**Cavia porcellus Arpc1a (Actin-related protein 2/3 complex subunit) [H0UX08]**

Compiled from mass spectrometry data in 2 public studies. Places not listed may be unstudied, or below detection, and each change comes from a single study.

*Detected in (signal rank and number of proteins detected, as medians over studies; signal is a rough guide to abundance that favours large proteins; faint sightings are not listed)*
- choroid [#460 of 6700 (1 study)]
- retina [#620 of 6600 (1 study)]
- sclera [#720 of 6100 (1 study)]
- cochlea [#540 of 1300 (1 study)]